## Sus scrofa Catalase (CAT)

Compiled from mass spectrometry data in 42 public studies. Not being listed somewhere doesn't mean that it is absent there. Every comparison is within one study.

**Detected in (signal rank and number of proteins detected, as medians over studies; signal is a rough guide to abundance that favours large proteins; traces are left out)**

  kidney [#1 of 3300 (1 study)]
  liver [#3 of 1500 (1 study)]
  liver [#16 of 3700 (2 studies, 2 to 29)]
  glomerulus [#34 of 1400 (1 study)]
  lung [#92 of 4200 (2 studies, 68 to 120)]
  lung lower lobe [#110 of 3200 (1 study)]
  anterior pituitary cells [#160 of 6400 (1 study)]
  lung upper lobe [#120 of 2900 (1 study)]
  airway leukocytes [#110 of 2400 (1 study)]
  endometrium [#230 of 5100 (1 study)]
  lung [#180 of 2800 (2 studies, 110 to 240)]
  left ventricle [#240 of 5000 (1 study)]
  right atrium [#260 of 5200 (1 study)]
  peripheral blood mononuclear cells [#210 of 2800 (1 study)]
  duodenum [#230 of 3500 (1 study)]
  right ventricle [#280 of 5000 (1 study)]
  fermented sausage (Sus scrofa with Lactococcus lactis) [#190 of 1900 (1 study)]
  jejunum [#160 of 1300 (1 study)]
  jejunum [#280 of 3500 (1 study)]
  pancreas [#390 of 6500 (2 studies, 350 to 430)]
  granulosa cells [#310 of 3700 (2 studies, 160 to 460)]
  left atrium [#400 of 5200 (1 study)]
  longissimus dorsi muscle [#400 of 5100 (1 study)]
  breast [#270 of 2200 (1 study)]
  stomach pylorus [#350 of 3000 (1 study)]
  blood plasma [#200 of 1000 (1 study)]
  pituitary gland [#590 of 6400 (1 study)]
  cecum [#450 of 3500 (1 study)]
  heart [#330 of 1700 (3 studies, 220 to 600)]
  skeletal muscle (thigh) [#330 of 1700 (1 study)]
  skeletal muscle (upper arm) [#320 of 1600 (1 study)]
  heart left ventricle [#420 of 2400 (2 studies, 310 to 530)]
  jejunum (Sus scrofa domesticus with Porcine epidemic diarrhea virus) [#310 of 1300 (1 study)]
  cerebral cortex [#600 of 4600 (1 study)]
  IPEC-J2 cells [#430 of 2000 (1 study)]
  skeletal muscle [#400 of 1800 (4 studies, 270 to 700)]
  adenohypophysis [#490 of 2600 (1 study)]
  triceps brachii muscle [#330 of 950 (1 study)]
  cerebrospinal fluid [#290 of 740 (1 study)]
  blood serum [#200 of 320 (1 study)]
  pancreatic ductal organoids [#1100 of 8300 (1 study)]
  biceps femoris muscle [#380 of 910 (1 study)]
  caudate nucleus [#910 of 5100 (1 study)]
  ileum [#770 of 3300 (1 study)]
  distal colon [#780 of 3200 (1 study)]
  sperm [#590 of 1800 (1 study)]
  IPEC-J2 cells (Sus scrofa with Salmonella enterica) [#680 of 2100 (1 study)]
  stomach fundus [#800 of 2400 (1 study)]
  proximal colon [#1000 of 3500 (1 study)]
  artery [#840 of 2100 (1 study)]
  muscle satellite cells [#1100 of 2700 (1 study)]

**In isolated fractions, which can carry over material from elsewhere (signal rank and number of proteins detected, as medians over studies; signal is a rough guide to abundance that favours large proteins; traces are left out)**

  liver, microsomes [#11 of 1600 (1 study)]
  liver, cytosol [#15 of 1300 (1 study)]
  kidney, cytosol [#25 of 1600 (1 study)]
  liver, microsomes [#24 of 1000 (2 studies, 23 to 25)]
  seminal plasma, extracellular vesicles [#270 of 1800 (1 study)]
  blood plasma, depleted of abundant proteins [#310 of 1100 (1 study)]
  artery, decellularized extracellular matrix [#560 of 2400 (1 study)]

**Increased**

  blood plasma of female Yorkshire pigs depleted of abundant proteins, 36 h into the experiment | abdominal sepsis with early APRV vs sham laparotomy | 3.7-fold (n=4)
  satellite cells isolated from skeletal muscle of 3-day-old pigs and expanded in culture | differentiated vs proliferating, DMD | 1.9-fold (n=4)

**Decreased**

  jejunum of 7-day-old piglets | PEDV infection vs uninfected control | 2.1-fold (n=7)
  liver microsomes of Göttingen minipigs | postnatal day 3 vs adult | 2.4-fold (n=4)
  liver microsomes of Göttingen minipigs | postnatal day 1 vs adult | 3.1-fold (n=4)
  liver microsomes of Göttingen minipigs | gestational day 108 vs adult | 2.1-fold (n=4)
  skeletal muscle (tibialis cranialis) of 3.5-month-old pigs | Duchenne muscular dystrophy model (DMD exon 52 deletion) vs wild type | 2.1-fold (n=3)

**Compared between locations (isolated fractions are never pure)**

  gastrointestinal mucus of adult pig | jejunum vs proximal colon | 1.5-fold higher (n=3)